**Plasmodium falciparum PF3D7_0921200 Uncharacterized protein**

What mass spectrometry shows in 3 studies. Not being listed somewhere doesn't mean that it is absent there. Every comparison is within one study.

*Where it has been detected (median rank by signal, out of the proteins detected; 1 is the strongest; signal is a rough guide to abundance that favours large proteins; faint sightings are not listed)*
cultured cells: rank 1700 of 3800 (2 studies, 1300 to 2200)
gametocytes: rank 1900 of 4300 (1 study)
asexual blood stage (Plasmodium falciparum with Homo sapiens): rank 2700 of 5900 (1 study)